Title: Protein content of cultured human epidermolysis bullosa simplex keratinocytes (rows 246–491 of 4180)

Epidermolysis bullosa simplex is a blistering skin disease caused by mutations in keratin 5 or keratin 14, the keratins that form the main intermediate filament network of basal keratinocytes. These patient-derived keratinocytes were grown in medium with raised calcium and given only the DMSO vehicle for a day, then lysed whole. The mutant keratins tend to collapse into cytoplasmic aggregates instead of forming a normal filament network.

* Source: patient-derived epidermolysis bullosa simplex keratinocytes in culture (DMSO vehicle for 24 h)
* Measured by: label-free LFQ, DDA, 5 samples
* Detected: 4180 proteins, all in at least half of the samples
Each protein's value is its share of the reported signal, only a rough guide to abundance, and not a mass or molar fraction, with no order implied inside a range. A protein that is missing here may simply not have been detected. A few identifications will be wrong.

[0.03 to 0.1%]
ABCE1; ACO2; ACTR3; AKR1B1; ALDOC; ANPEP; ANXA8L1; AP2B1; APEX1; ARCN1; ARF1; ARPC1B; ATP1A1; BANF1; BZW1; CACYBP.
CALU; CANX; CAPG; CAPN1; CAPN2; CAPNS1; CAPRIN1; CAPZA1; CAPZB; CAV1; CAVIN1; CBR1; CDKN2A; CKAP4; CLTB; CNDP2.
COPB2; COPG1; CORO1C; COTL1; CPNE1; CS; CSDE1; CSTB; CTNNA1; CTPS1; CTSC; CTSD; CTTN; DARS1; DCTN1; DDB1.
DDX1; DDX17; DDX6; DHX15; DIAPH1; DNAJA1; DNAJB1; DNM1L; DPYSL2; EEF1B2; EFTUD2; EHD1; EIF2S1; EIF2S2; EIF3D; EIF3E.
EIF3I; EIF3L; EIF4H; EIF5B; EIF6; ELAVL1; ELOC; ERH; ERO1A; ESD; ETF1; FABP5; FARSB; FDPS; FKBP1A; FUBP1.
G3BP1; GARS1; GLO1; GLUD1/GLUD2; GMPS; GNB1; GOT1; GOT2; GSPT1; GSTO1; H2AZ2/H2AZ1; HADHA; HINT1; HK1; HLA-A; HMGB2.
HNRNPA0; HNRNPF; HNRNPUL2; IGF2BP2; ILF2; IMMT; IPO7; ISG15; ITGA6; ITGB1; KHDRBS1; KIF5B; LARS1; LASP1; LMNB1; LMNB2.
LTA4H; MAP4; MAPRE1; MAT2A; MDH1; MTAP; NAA15; NACA; NARS1; NIBAN2; NUDC; OAS3; OGDH; OLA1; PAICS; PCBP2.
PDIA6; PEBP1; PFKP; PHB1; PHB2; PHGDH; PLIN3; PNP; PPA1; PPP1CA; PRDX2; PRDX5; PREP; PRKCSH; PRMT1; PRPF19.
PRPF8; PSAP; PSAT1; PSMA3; PSMA5; PSMA6; PSMA7; PSMB1; PSMB5; PSMC1; PSMC2; PSMC3; PSMC4; PSMD1; PSMD11; PSMD13.
PSMD3; PTGES3; RANBP1; RARS1; RBBP7; RBM14; RCC2; RECQL; RHOC; RNH1; RPL11; RPL12; RPL13A; RPL17; RPL18A; RPL21.
RPL22; RPL23A; RPL26; RPL27A; RPL28; RPL29; RPL30; RPL36; RPL37A; RPL7A; RPL8; RPL9; RPN1; RPS11; RPS13; RPS14.
RPS15A; RPS16; RPS17; RPS18; RPS20; RPS21; RPS23; RPS25; RPS28; RPS29; RPS5; RTCB; RUVBL1; RUVBL2; S100A16; SEPTIN2.
SEPTIN9; SF3B2; SF3B3; SH3BGRL3; SHMT2; SNRNP200; SNRPD2; SOD1; SQOR; SRSF1; SRSF3; SSB; SSRP1; ST13/ST13P4/ST13P5; STAT1; STRAP.
SUPT16H; TES; TNC; TPM3; TPR; TRA2B; TRAP1; TXNDC17; UBA6; UBE2V1; UGP2; UPF1; UQCRC2; VARS1; VDAC1; VPS35.
WARS1; XPO1; YARS1; YBX1; YWHAH; ZC3HAV1.